Kryptolebias marmoratus XP_017296798.1 – alanine--tRNA ligase, cytoplasmic

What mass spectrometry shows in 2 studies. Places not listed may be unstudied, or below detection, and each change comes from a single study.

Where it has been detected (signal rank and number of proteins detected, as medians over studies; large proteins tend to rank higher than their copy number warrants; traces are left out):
forebrain — #230 of 1200 (1 study)
liver — #200 of 800 (1 study)
brain — #230 of 810 (1 study)
gonad — #220 of 370 (1 study)